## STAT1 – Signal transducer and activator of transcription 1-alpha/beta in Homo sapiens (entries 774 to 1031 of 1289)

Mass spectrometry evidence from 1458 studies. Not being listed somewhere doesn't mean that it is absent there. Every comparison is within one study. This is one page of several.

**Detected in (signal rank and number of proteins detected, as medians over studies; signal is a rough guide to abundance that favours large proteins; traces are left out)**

- NUGC cells — no. 1400 of 2200 (1 study)
- iPSC-derived dopaminergic neurons — no. 2800 of 8800 (1 study)
- Mast97 cells — no. 2800 of 8700 (1 study)
- OMM2.3 cells — no. 1700 of 3300 (1 study)
- heart — no. 2000 of 4200 (3 studies, 760 to 2100)
- germinal vesicle oocytes — no. 2400 of 6000 (1 study)
- hematopoietic stem cells — no. 1800 of 3500 (1 study)
- amniotic fluid cells — no. 1600 of 2700 (1 study)
- pluripotent stem cell-derived neurons — no. 2000 of 4100 (1 study)
- anterior lens capsule — no. 2300 of 5500 (1 study)
- BE(2)-C cells — no. 2300 of 5400 (2 studies, 2200 to 2400)
- cerebellum — no. 1900 of 3700 (4 studies, 1200 to 2200)
- teratoma — no. 1800 of 3400 (1 study)
- patient-derived glioblastoma cells — no. 2000 of 4100 (1 study)
- KCNR cells — no. 2900 of 8700 (1 study)
- thyroid — no. 1500 of 2200 (1 study)
- cortical neurons — no. 1500 of 2200 (1 study)
- MKL-1 cells (Homo sapiens with Merkel cell polyomavirus) — no. 2000 of 3900 (1 study)
- H1688 cells — no. 1500 of 2200 (1 study)
- placenta — no. 1600 of 2500 (1 study)
- PeTa cells — no. 2000 of 3700 (1 study)
- occipital cortex — no. 2000 of 3800 (1 study)
- C3A cells — no. 1900 of 3400 (1 study)
- double-positive cells — no. 2600 of 5800 (1 study)
- right atrial appendage — no. 2100 of 3900 (1 study)
- 2-cell embryo — no. 2700 of 6100 (1 study)
- blastocyst — no. 2600 of 5800 (1 study)
- imBMEP-A cells — no. 2100 of 3500 (1 study)
- temporal lobe — no. 2200 of 3800 (1 study)
- VCaP cells — no. 2800 of 6300 (2 studies, 2600 to 3000)
- skeletal muscle — no. 2100 of 3700 (6 studies, 330 to 2800)
- diffuse intrinsic pontine glioma cells — no. 1800 of 2600 (1 study)
- hippocampal graft (Homo sapiens with Mus musculus) — no. 3100 of 7600 (1 study)
- motor cortex — no. 2000 of 3000 (1 study)
- frontal cortex — no. 2200 of 3900 (4 studies, 1900 to 3200)
- medulla oblongata — no. 2000 of 2900 (1 study)
- myocardium — no. 2000 of 2800 (1 study)
- Purkinje cells — no. 2200 of 3400 (1 study)
- iPSC-derived midbrain dopaminergic neurons — no. 3200 of 6800 (2 studies, 1900 to 4500)
- iPSC-derived neurons — no. 3300 of 6900 (5 studies, 1100 to 4500)
- OKF6/TERT1 cells — no. 2600 of 4100 (1 study)
- neurons — no. 3100 of 5800 (1 study)
- temporal artery — no. 2700 of 4200 (1 study)
- brain organoids (Homo sapiens with Oropouche virus) — no. 3000 of 5200 (1 study)

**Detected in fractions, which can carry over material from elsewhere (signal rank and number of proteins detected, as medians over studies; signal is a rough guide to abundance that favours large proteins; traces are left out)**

- primary NK cells, extracellular vesicles — no. 49 of 1700 (1 study)
- MT-2 cells, culture medium (Homo sapiens with human T-lymphotropic virus 1) — no. 34 of 830 (1 study)
- SiHa cells, cytoplasm — no. 68 of 2200 (1 study)
- CD4+ T cells, extracellular vesicles — no. 59 of 1000 (1 study)
- fibroblasts, cytosol (Homo sapiens with Murine respirovirus) — no. 140 of 5900 (1 study)
- fibroblasts, cytosol — no. 160 of 6100 (1 study)
- SHEP21N cells, membranes — no. 130 of 3200 (1 study)
- HT-1197 cells, amyloid fraction — no. 100 of 1500 (1 study)
- cancer-associated myofibroblasts, culture medium — no. 90 of 1000 (1 study)
- Huh7 cells, cytoplasm — no. 220 of 5700 (1 study)
- PC-3 cells, extracellular vesicles — no. 180 of 3600 (1 study)
- P493-6 cells, membranes — no. 170 of 2700 (1 study)
- RT4 cells, amyloid fraction — no. 130 of 1300 (1 study)
- KG-1a cells, SMA-resistant membranes — no. 190 of 2700 (1 study)
- L363 cells, cell surface — no. 220 of 3000 (1 study)
- fibroblasts, organelles (Homo sapiens with Murine respirovirus) — no. 330 of 6700 (1 study)
- regulatory T cells, extracellular vesicles — no. 120 of 840 (1 study)
- MT-2 cells, extracellular vesicles (Homo sapiens with human T-lymphotropic virus 1) — no. 99 of 570 (1 study)
- CD8+ T cells, extracellular vesicles — no. 110 of 580 (1 study)
- ARH-77 cells, cell surface — no. 250 of 2500 (1 study)
- HUVEC, culture medium — no. 280 of 3100 (1 study)
- virions (Human betaherpesvirus 5 with Homo sapiens) — no. 250 of 2300 (2 studies, 130 to 370)
- spinal cord, synaptoneurosomes — no. 400 of 5500 (1 study)
- vascular smooth muscle cells, extracellular vesicles — no. 340 of 3900 (1 study)
- EBV B lymphoblastoid cells, cell surface — no. 290 of 2700 (1 study)
- angular gyrus, sarkosyl-insoluble fraction — no. 500 of 7500 (1 study)
- metastatic melanoma tissue, extracellular vesicles — no. 480 of 6000 (1 study)
- plasma cells, cell surface — no. 370 of 3500 (1 study)
- monocyte-derived macrophages, cell surface — no. 190 of 890 (1 study)
- LS1034 cells, culture medium — no. 500 of 5700 (1 study)
- appendix, lysosome-enriched fraction — no. 310 of 2100 (1 study)
- bronchoalveolar lavage fluid, depleted of abundant proteins — no. 280 of 1700 (1 study)
- iPSC-derived cardiac fibroblast matrix, decellularized extracellular matrix — no. 520 of 5700 (1 study)
- brain, sarkosyl-insoluble fraction — no. 340 of 2500 (1 study)
- cancer-associated fibroblasts, culture medium — no. 440 of 4100 (1 study)
- foreskin fibroblasts, cytoplasm — no. 530 of 5900 (1 study)
- trophectoderm stem cells, extracellular vesicles — no. 340 of 2300 (1 study)
- breast adipose tissue, extracellular vesicles — no. 340 of 2300 (1 study)
- K562 cells, lysosomal insoluble fraction — no. 430 of 3600 (1 study)
- cerebral cortex, microvessels — no. 580 of 6100 (1 study)
- MIA PaCa-2 cells, soluble fraction — no. 330 of 2000 (1 study)
- bone marrow mesenchymal stem cells, culture medium — no. 220 of 870 (1 study)
- engineered vascular tissue, ECM-enriched extract (guanidine) — no. 680 of 7800 (1 study)
- fibroblasts, organelles — no. 630 of 6700 (1 study)
- U2OS cells, SDS-insoluble fraction — no. 240 of 1000 (1 study)
- BJ fibroblasts, protein aggregates — no. 300 of 1500 (1 study)
- HUVEC, extracellular matrix deposit — no. 330 of 1700 (1 study)
- N/TERT keratinocytes, cell surface — no. 430 of 2800 (1 study)
- breast fibroblasts, extracellular vesicles — no. 350 of 1900 (1 study)
- RPMI 8226 cells, cell surface — no. 400 of 2400 (1 study)
- pancreatic cancer cell lines, cell surface — no. 490 of 3600 (1 study)
- MCF-7 cells, extracellular vesicles — no. 410 of 2400 (2 studies, 140 to 680)
- JEG-3 cells, extracellular vesicles — no. 340 of 1600 (1 study)
- MEG-01 cells, secretome — no. 410 of 2300 (1 study)
- fibroblasts, nucleus (Homo sapiens with Murine respirovirus) — no. 700 of 6600 (1 study)
- HPDE cells, culture medium — no. 390 of 2000 (1 study)
- engineered vascular tissue, soluble extract — no. 800 of 8100 (1 study)
- HCT116 cells, cytoplasm — no. 470 of 2700 (1 study)
- IMR-90 cells, soluble fraction — no. 770 of 7100 (1 study)
- pancreatic stellate cells, culture medium — no. 430 of 2100 (1 study)
- pancreatic stellate cells, cell surface — no. 400 of 1800 (1 study)
- frontal cortex, sarkosyl-insoluble fraction — no. 450 of 2100 (1 study)
- AMO-1 cells, cell surface — no. 550 of 3000 (2 studies, 500 to 600)
- trophectoderm stem cells, nanovesicles — no. 460 of 2100 (1 study)
- HNSCC cell lines, culture medium — no. 560 of 3000 (1 study)
- pancreatic cancer cell lines, culture medium — no. 670 of 4100 (1 study)
- brain microvascular endothelial cells, extracellular vesicles — no. 570 of 2900 (1 study)
- lung cancer cell lines, culture medium — no. 680 of 4100 (1 study)
- nasal epithelial cells, mucus — no. 670 of 4000 (1 study)
- brain microvessels, microvessels — no. 430 of 1600 (1 study)
- PANC-1 cells, extracellular vesicles — no. 540 of 2500 (1 study)
- colorectal cancer cell lines, culture medium — no. 690 of 4100 (1 study)
- myeloma plasma cells, cell surface — no. 500 of 2000 (1 study)
- seminal plasma, extracellular vesicles — no. 520 of 2200 (1 study)
- Jurkat cells, extracellular vesicles — no. 760 of 4600 (1 study)
- HBEC34-KT cells, culture medium — no. 800 of 5000 (1 study)
- BxPC-3 cells, extracellular vesicles — no. 680 of 3600 (2 studies, 100 to 1300)
- iPSC-derived astrocytes, culture medium — no. 640 of 3100 (1 study)
- AC16 cells, extracellular vesicles — no. 520 of 2000 (1 study)
- NCI-H358 cells in decellularized lung scaffold, extracellular matrix extract (Homo sapiens with Rattus norvegicus) — no. 640 of 3000 (1 study)
- bronchial epithelial cells, mucus — no. 740 of 4000 (1 study)
- KOPN-8 cells, cell surface — no. 550 of 2100 (1 study)
- fibroblasts, nucleus — no. 980 of 6600 (1 study)
- iPSC-derived astrocytes, extracellular vesicles — no. 640 of 2700 (1 study)
- MDA-MB-231 cells, sheddome supernatant — no. 570 of 2100 (1 study)
- K562 cells, NP-40-soluble fraction — no. 920 of 5400 (1 study)
- 3D bone model, culture medium — no. 610 of 2300 (1 study)
- U2OS cells, nucleus — no. 730 of 3100 (1 study)
- brain white matter, myelin — no. 890 of 4600 (1 study)
- pancreatic cancer cell lines, nucleus — no. 740 of 2800 (1 study)
- LNCaP cells, extracellular vesicles — no. 870 of 3800 (1 study)
- liver, low-speed pellet — no. 900 of 3600 (1 study)
- H1299 cells, nuclear inclusions — no. 880 of 3300 (1 study)
- A549 cells, late endosomes (Homo sapiens with Influenza A virus) — no. 1300 of 7200 (1 study)
- MDA-MB-231 cells, cytosol — no. 1000 of 4200 (1 study)
- IMR-90 cells, insoluble fraction — no. 1400 of 7300 (1 study)
- A549 cells, early endosomes (Homo sapiens with Influenza A virus) — no. 1400 of 7400 (1 study)
- fibroblasts, mitochondria-enriched membranes — no. 900 of 3100 (1 study)
- BEAS-2B cells, cytoplasm — no. 1000 of 3800 (1 study)
- RPE1 cells, chromatin — no. 1200 of 4600 (1 study)
- cerebral cortex, synaptoneurosomes — no. 1300 of 5400 (1 study)
- glioblastoma cells, mitochondria-associated membranes — no. 1600 of 7500 (1 study)
- HCT116 cells, nucleus — no. 1300 of 4700 (1 study)
- LAPC-4 cells, extracellular vesicles — no. 1500 of 5600 (1 study)
- HEK293F cells, cytoplasm — no. 1500 of 5700 (1 study)
- HEK293T cells, microsomes — no. 1700 of 6400 (1 study)

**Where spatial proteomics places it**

- dense cytosol — MRC-5 cells, fibroblasts
- cytosol — HEK293 cells, SGBS preadipocytes, iPSC-CMs, A549 cells
- cytoplasm — MRC-5 cells, fibroblasts

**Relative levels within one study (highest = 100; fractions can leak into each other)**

- kidney cancer cell lines 100, thyroid cancer cells 44, pleura cancer cell lines 40, breast cancer cell lines 38, down to bone cancer cell lines 19
- ABC-1 cells 100, RERF-LC-KJ cells 49, PC-3 cells 15
- HBMEC/ciB cells plasma membrane 100, HBMEC/ciB cells crude membranes 81, hCMEC/D3 cells plasma membrane 31, hCMEC/D3 cells crude membranes 27
- HCC38 cells 100, BT-20 cells 99, MCF7 cells 82, MDA-MB-157 cells 66, down to CAL-51 cells 48
- hepatic stellate cells 100, Kupffer cells 60, liver sinusoidal endothelial cells 28, hepatocytes 27
- foreskin fibroblasts 100, induced pluripotent stem cells 23, embryoid bodies 22
- HT-29 cells 100, induced pluripotent stem cells 64, RKO cells 57
- foreskin fibroblasts 100, embryonic stem cells 50, embryoid bodies 48
- foreskin fibroblasts 100, embryoid bodies 48, embryonic stem cells 39
- EBV B lymphoblastoid cells cell surface 100, KOPN-8 cells cell surface 39, TOM-1 cells cell surface 33, BEL-1 cells cell surface 16, down to RS4;11 cells cell surface 4
- KG-1a cells 100, SET-2 cells 73, KG-1 cells 48, EOL-1 cells 35, down to ME-1 cells 4
- SK-MEL-3 cells 100, RPMI-7951 cells 51, SK-MEL-1 cells 34, G-361 cells 24, down to A375 cells 13
- CCRF-SB cells 100, COG-LL-356h cells 94, CCRF-HSB-2 cells 39, TALL-104 cells 38, down to ALL-PO cells 12
- SU.86.86 cells 100, COR-L24 cells 91, TT cells 89, KYSE-270 cells 45
- Hs 766T cells 100, PL45 cells 50, AsPC-1 cells 7, MIA PaCa-2 cells 5
- foreskin fibroblasts 100, 2102Ep cells 47, embryonic stem cells 41
- HFE cells 100, MKN cells 57, NUGC cells 50
- fractions of trophectoderm stem cells: whole 100, extracellular vesicles 64, nanovesicles 30
- CAL-33 cells 100, SK-N-AS cells 96, Jurkat cells 49, HEK293T cells 39
- U2OS cells 100, RPE1 cells 86, HCT116 cells 48, HEK293T cells 37
- SNU-182 cells 100, SNU-387 cells 74, PLC/PRF/5 cells 74, HLF cells 65, down to HepG2 cells 37
- SK-MEL-2 cells 100, A431 cells 96, MCF7 cells 90, LPS141 cells 85, down to K562 cells 45
- U266 cells extracellular vesicles 100, H929 cells extracellular vesicles 11, MM.1S cells extracellular vesicles 8
- SW1990 cells 100, Panc 10.05 cells 59, PANC-1 cells 30, HPAC cells 26, down to AsPC-1 cells 20
- A549 cells 100, GAMG cells 90, U2OS cells 61, HepG2 cells 56, down to LNCaP cells 12
- SNU-182 cells 100, SNU-387 cells 74, PLC/PRF/5 cells 74, HLF cells 65, down to HepG2 cells 38
- NCI-H23 cells culture medium 100, NCI-H1975 cells culture medium 61, NCI-H1437 cells culture medium 33
- PANC-1 and stellate cell co-culture 100, PANC-1 cells 85, pancreatic stellate cells 25
- A2780 cells 100, JHOC-5 cells 78, KURAMOCHI cells 73, SK-OV-3 cells 45, down to IGROV1 cells 12
- fractions of neural stem cells: cytosol 100, whole 76, nucleus 22
- fractions of MDA-MB-231 cells: small extracellular vesicles 100, blebbisomes 86, motile vesicles 58, large extracellular vesicles 34

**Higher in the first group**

- human 1BR3-hTERT immortalized fibroblasts; 6 Gy irradiation (48 h) vs untreated, in PBRM1 knockout cells: 1.4x (n=2)
- human 22Rv1 prostate cancer cells; PeS-9 (4 µM, 48 h) vs DMSO vehicle: 1.6x (n=3)
- human A549 lung carcinoma cells (lysate); actinomycin D + nutlin-3a vs untreated: 2x (n=3)
- human A549 cells expressing doxycycline-induced V5-tagged proteins; IFNα (500 U/ml, 16 h) vs no IFNα, in V5-EGFP expressing cells: 3.9x (n=3)
- human A549 cells with doxycycline-induced expression of a V5-tagged protein; interferon alpha (500 U/mL, 16 h) vs untreated, in eGFP-expressing cells: 4x (n=3)
- human A549 lung epithelial cells carrying an ISG15-promoter Renilla reporter (AIR cells); wild-type IFN-beta 1x vs mock: 2.4x (n=3)
- human A549 lung epithelial cells carrying an ISG15-promoter Renilla reporter (AIR cells); wild-type IFN-beta 10x vs mock: 4.7x (n=3)
- human A549 lung epithelial cells carrying an ISG15-promoter Renilla reporter (AIR cells); IFN-beta deltaS13 1x vs mock: 4x (n=3)
- human A549 lung epithelial cells carrying an ISG15-promoter Renilla reporter (AIR cells); IFN-beta deltaS13 10x vs mock: 6x (n=3)
- human A549 lung epithelial cells carrying an ISG15-promoter Renilla reporter (AIR cells); IFN-beta deltaS13 vs wild-type IFN-beta, both at 1x dose: 1.6x (n=3)
- human stem cell-derived lung alveolar type II epithelial cells; nsp15 H235A EndoU mutant vs wild-type SARS-CoV-2 (48 h): 2.7x (n=3)
- human stem cell-derived lung alveolar type II epithelial cells; nsp15 H235A EndoU mutant vs wild-type SARS-CoV-2 (72 h): 3.2x (n=3)
- human stem cell-derived lung alveolar type II epithelial cells; nsp15 K290A EndoU mutant vs wild-type SARS-CoV-2 (72 h): 3.6x (n=3)
- ascending colon biopsies from pediatric patients; Crohn's disease affected area vs control: 10x (n=32)
- ascending colon biopsies from pediatric patients; ulcerative colitis affected area vs control: 3.5x (n=30)
- ascending colon biopsies from pediatric patients; Crohn's disease affected area vs non-affected area: 2.2x (n=32)
- immortalized fetal human astrocytes (SV40); interferon-gamma vs untreated: 6.2x (n=3)
- primary B cells isolated from human peripheral blood and cultured; EBV infection (2 days) vs uninfected: 1.7x (n=3)
- primary B cells isolated from human peripheral blood and cultured; EBV infection (4 days) vs uninfected: 2.5x (n=3)
- primary B cells isolated from human peripheral blood and cultured; EBV infection (7 days) vs uninfected: 3.1x (n=3)
- primary B cells isolated from human peripheral blood and cultured; EBV infection (14 days) vs uninfected: 3.6x (n=3)
- primary B cells isolated from human peripheral blood and cultured; EBV infection (28 days) vs uninfected: 4x (n=3)
- purified blood neutrophil granulocytes from humans; chronic granulomatous disease vs healthy: 2.3x (n=5)
- human blood outgrowth endothelial cells grown in culture; interferon gamma vs untreated: 5.4x (n=3)
- high-abundance-protein-depleted serum from adult humans; COVID-19 patients vs healthy controls: 1.4x (n=7)
- human bone marrow reticulocytes vs human circulating reticulocytes isolated from peripheral blood; bone marrow (immature) reticulocytes vs circulating reticulocytes: 1.9x (n=4)
- cultured human brain endothelial cells; interferon gamma vs untreated: 7.4x (n=3)
- primary human brain microvascular endothelial cells expanded in culture; 100 µM paraquat (24 h) vs untreated: 1.7x (n=3)
- brain organoids derived from human induced pluripotent stem cells; prototypic OROV BeAn infection vs mock: 1.8x (n=3)
- brain organoids derived from human induced pluripotent stem cells; novel reassortant OROV infection vs mock: 2x (n=3)
- surgically resected breast tissue from patients with triple-negative breast cancer; triple-negative breast tumor vs matched adjacent non-tumor tissue: 2.9x (n=9)
- human BT-12 atypical teratoid/rhabdoid tumor cells; KIF3A knockdown vs control siRNA: 2x (n=4)
- human BT-549 breast cancer cells vs human MCF-10A breast epithelial cells; BT-549 triple-negative breast cancer cells vs non-tumorigenic MCF-10A cells: 1.9x (n=9)
- human BxPC-3 pancreatic ductal adenocarcinoma cells; RS-35d (20 µM, 24 h) vs DMSO vehicle: 2.1x (n=3)
- human Caco-2 cells; TNFa-mix vs untreated: 5.6x (n=6)
- human Caco-2 cells; SARS-CoV-2 infection (24 h) vs mock: 1.5x (n=3)
- human Caki-1 clear cell renal carcinoma cells; ERRα shRNA knockdown vs control shRNA: 2.6x (n=3)
- human Calu-3 cells; SARS-CoV-2 infection (24 h) vs mock: 1.5x (n=3)
- human Calu-3 lung adenocarcinoma cells; ancestral SARS-CoV-2 (3 days) vs UV-inactivated ancestral virus: 2.8x (n=3)
- human Calu-3 lung adenocarcinoma cells; ancestral SARS-CoV-2 (3 days) vs not infected: 2.8x (n=3)
- human Calu-3 lung adenocarcinoma cells; alpha variant SARS-CoV-2 (3 days) vs not infected: 2.7x (n=3)
- human Calu-3 lung adenocarcinoma cells; ancestral SARS-CoV-2 (7 days) vs UV-inactivated ancestral virus: 2.6x (n=3); this study has 2 more such comparisons
- human CHLA-266 atypical teratoid/rhabdoid tumor cells; KIF3A knockdown vs control siRNA: 1.7x (n=4)
- extracellular vesicles isolated from the interstitium of human colon tissue; colon tumour vs non-tumour mucosa: 2.5x (n=10)
- formalin-fixed paraffin-embedded tissue from colorectal cancer patients; primary colorectal cancer tumour vs normal colon tissue: 2.6x (n=16)
- colon mucosa from surgical resections of humans; inflamed Crohn's disease vs non-IBD control: 2.7x (n=8)
- colorectal cancer patient-derived organoid cells expanded in culture; interferon gamma (600 ng/ml, 48 h) vs DMSO vehicle control: 7.3x (n=3)
- colorectal carcinoma tissue vs colorectal adenoma tissue; colorectal cancer vs adenoma: 1.8x (n=30)
- colorectal adenocarcinoma tissue of colorectal cancer patients vs colonic mucosa of colorectal cancer patients; colorectal adenocarcinoma vs matched benign colonic mucosa: 1.6x (n=15)
- primary human coronary artery endothelial cells cultured for 7 days; 1% O2 vs 20% O2 for 7 days: 3.1x (n=5)
- human CRL-1620 brain cancer cells; Plasmax vs DMEM culture medium: 1.9x (n=3)
- human CRL-1620 brain cancer cells; Plasmax vs EMEM culture medium: 2.6x (n=3)
- human cultured cells; influenza A virus infection vs mock: 2.1x (n=3)
- pan-cytokeratin-positive keratinocytes laser-microdissected from FFPE skin biopsies of people; DRESS vs healthy skin: 6.8x (n=5)
- pan-cytokeratin-positive keratinocytes laser-microdissected from FFPE skin biopsies of people; toxic epidermal necrolysis vs healthy skin: 8.7x (n=5)
- laser-microdissected epithelial cells from human fallopian tube lesions and high-grade serous carcinoma; invasive carcinoma vs FOXJ1-negative epithelium: 2.1x (n=6)
- subcellular fractions of human fibroblast cells; Sendai virus infection vs uninfected: 1.5x (n=3)
- human gingival fibroblasts cultured in vitro; HSV-1 infection 36 h vs 0 h: 2.1x (n=3)
- human gingival fibroblasts cultured in vitro; HSV-1 infection 48 h vs 0 h: 2.3x (n=3)
- human gingival fibroblasts cultured in vitro; HSV-1 infection 72 h vs 0 h: 2.6x (n=3)
- conditioned medium of patient-derived human glioblastoma cell lines MGG4, MGG6 and MGG8; differentiated glioma cells vs glioma stem-like cells: 4.5x (n=3)
- patient-derived primary glioblastoma cell culture; interferon alpha-2b (100 units/mL, 24 h) vs untreated: 8.2x (n=2)
- patient-derived human glioblastoma stem cells; LAMP2A knockdown vs control: 2x (n=4)
- patient-derived GNS166 glioma stem cells cultured as adherent neural stem cell cultures; 5 µM FRB44 vs untreated: 1.7x (n=4)
- patient-derived GNS166 glioma stem cells cultured as adherent neural stem cell cultures; 5 µM FRB56 vs untreated: 2x (n=4)
- human GSC456 glioblastoma stem cells; YRDC knockdown vs control knockdown, both in high threonine medium: 1.3x (n=4)
- human HaCaT keratinocyte cell pellets; IL-1β vs vehicle control: 3x (n=5)
- human HAP1 cells; USP18 knockout vs wild type, both treated with IFN: 3.1x (n=3)
- human HAP1 cells; IFNα2a vs untreated, in USP18 knockout: quantified only in KO + IFN (n=3)
- human HAP1 wild-type cells; IFNγ vs untreated: 5.8x (n=3)
- human HAP1 TAP2 knockout cells; IFNγ vs untreated, in TAP2 knockout cells: 4.7x (n=3)
- crude chromatin fraction of human HEK293 cells; heat shock vs control: 4.3x (n=3)
- crude chromatin fraction of human HEK293 cells; heat shock followed by recovery vs control: 3.3x (n=3)
- human HFF-1 foreskin fibroblasts; HCMV infection (48 h) vs mock, in wild-type cells: 3.5x (n=4)